Tc00.1047053507723.130 Eukaryotic translation initiation factor 3 subunit 8, putative, Trypanosoma cruzi

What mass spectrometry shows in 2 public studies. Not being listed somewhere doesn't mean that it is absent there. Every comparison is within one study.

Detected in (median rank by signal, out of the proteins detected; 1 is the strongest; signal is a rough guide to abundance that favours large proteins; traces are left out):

epimastigotes  #1300 of 7500 (1 study)
cultured cells  #880 of 1900 (1 study)
cultured cells  #1000 of 1900 (1 study)
amastigotes  #1800 of 4700 (1 study)
trypomastigotes  #2100 of 3400 (1 study)